# Arabidopsis thaliana GSTF7 – Glutathione S-transferase F7

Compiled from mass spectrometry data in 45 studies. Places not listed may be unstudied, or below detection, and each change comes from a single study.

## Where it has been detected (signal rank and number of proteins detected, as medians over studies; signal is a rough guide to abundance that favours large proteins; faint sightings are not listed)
whole plant — #370 of 4600 (5 studies, 300 to 1200)
seedling (Arabidopsis thaliana with Actinacidiphila bryophytorum) — #500 of 2400 (1 study)
seedling (Arabidopsis thaliana with Actinacidiphila cocklensis) — #500 of 2400 (1 study)
leaf epidermis (Arabidopsis thaliana with Fusarium graminearum) — #690 of 3600 (1 study)
leaf epidermis — #900 of 3700 (1 study)
root — #1000 of 4700 (6 studies, 240 to 4200)
seedling — #1000 of 4300 (13 studies, middle half 530 to 2000)
seed — #1500 of 7800 (1 study)
leaf — #920 of 2300 (8 studies, middle half 610 to 1300)
shoot — #1600 of 5200 (4 studies, 1200 to 3900)
rosette — #1400 of 3100 (2 studies, 490 to 2200)

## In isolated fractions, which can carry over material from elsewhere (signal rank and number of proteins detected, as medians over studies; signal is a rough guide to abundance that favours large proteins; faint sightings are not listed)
leaf apoplast, apoplastic fluid (Arabidopsis thaliana with Albugo laibachii) — #220 of 2000 (1 study)
leaf, apoplastic fluid — #200 of 1300 (1 study)
leaf, membranes — #460 of 2600 (1 study)
leaf apoplast, apoplastic fluid (Arabidopsis thaliana with Albugo candida) — #460 of 2000 (1 study)

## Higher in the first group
ciaf1-1 mutant vs wild type Col-0, in leaves of mature rosette of Arabidopsis thaliana: 1.8x (n=2)
hypk-1 mutant vs wild type, in leaves of Arabidopsis thaliana plants: 2x (n=3)
hypk-3 mutant vs wild type, in leaves of Arabidopsis thaliana plants: 2.1x (n=3)
amiNAA10 knockdown vs wild type, in leaves of Arabidopsis thaliana: 2.6x (n=3)
pNHP1 line vs wild type, in leaves of 28-day-old Arabidopsis thaliana plants: 5.1x (n=3)
pNHP2 line vs wild type, in leaves of 28-day-old Arabidopsis thaliana plants: 6.2x (n=3)
gnat7 knockout vs wild type, in rosette leaves of 7-week-old Arabidopsis thaliana Col-0 plants grown in short days: 2.2x (n=4)
Albugo candida Nc2 infection (10 days) vs uninfected, in apoplastic fluid from leaves of Arabidopsis thaliana: 6.1x (n=3)
72 h vs 48 h after imbibition, in seeds of Arabidopsis thaliana Col-0: 2.5x (n=3)
150 mM NaCl for 2 days vs untreated, in Col-0, in seedlings of Arabidopsis thaliana Col-0: 5x (n=3)
snap33-1 mutant vs wild type, in 12-day-old Arabidopsis thaliana seedlings: 6.5x (n=3)
var1-1 mutant vs wild type, under cold stress at 12 °C, in whole Arabidopsis thaliana plants: 28x (n=3)
ctu2 mutant vs wild type, in shoots of 15-day-old Arabidopsis thaliana seedlings: 1.8x (n=6)
proUBQ10::sfGFP-MfnG (OMY-producing) vs wild type, in shoots of 14-day-old Arabidopsis thaliana seedlings grown on MS Gelzan plates: 6.1x (n=3)
carbon starvation vs control with carbon, in atg5 knockout, in Arabidopsis thaliana plants: 1.6x (n=4)
nitrogen starvation vs control with nitrogen, in atg5 knockout, in Arabidopsis thaliana plants: 2.1x (n=4)
nitrogen starvation vs control with nitrogen, in atg7 knockout, in Arabidopsis thaliana plants: 2.1x (n=4)
carbon starvation vs control with carbon, in atg8 nine-gene mutant, in Arabidopsis thaliana plants: 2.3x (n=4)
nitrogen starvation vs control with nitrogen, in atg8 nine-gene mutant, in Arabidopsis thaliana plants: 1.9x (n=4)

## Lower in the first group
cold (5 °C, 7 days) at low light vs 20 °C at standard light, both with dexamethasone, in leaves of hydroponically grown Arabidopsis thaliana plants carrying dexamethasone-inducible Agrobacterium ipt (DEX:IPT): 2.1x
cold (5 °C, 7 days) in the dark vs 20 °C at standard light, both with dexamethasone, in leaves of hydroponically grown Arabidopsis thaliana plants carrying dexamethasone-inducible Agrobacterium ipt (DEX:IPT): 2.1x
10 mM KNO3 vs 1 mM KNO3, in nlp7 mutant, in roots of 11-day-old Arabidopsis thaliana seedlings: 4.7x (n=4)